Pseudomonas aeruginosa PA14_59840 – Uncharacterized protein [A0A0H2ZH89]

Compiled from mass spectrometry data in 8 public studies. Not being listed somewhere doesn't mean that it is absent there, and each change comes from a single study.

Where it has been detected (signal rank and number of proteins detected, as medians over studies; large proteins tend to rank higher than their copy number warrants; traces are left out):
- pellicle biofilm  #18 of 1800 (1 study)
- cultured cells  #320 of 2600 (7 studies, 140 to 1000)

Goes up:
- 10 h vs 1 h of growth [Pseudomonas aeruginosa PA14 liquid cultures]: 2.3-fold (n=4)

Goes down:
- nutrient-replete growth vs 48 h nitrogen starvation [Pseudomonas aeruginosa UCBPP-PA14 cells in MOPS minimal medium]: 7.3-fold (n=4)
- 3 h vs 1 h of growth [Pseudomonas aeruginosa PA14 liquid cultures]: 2.6-fold (n=4)